# ppaX (Pyrophosphatase PpaX) in Bacillus subtilis

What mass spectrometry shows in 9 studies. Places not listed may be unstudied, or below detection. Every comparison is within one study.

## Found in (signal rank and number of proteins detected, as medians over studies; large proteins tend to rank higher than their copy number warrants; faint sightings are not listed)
- cultured cells | rank 680 of 1600 (6 studies, 570 to 850)
- pellicle biofilm | rank 920 of 2500 (1 study)
- spores | rank 950 of 1500 (2 studies, 830 to 1100)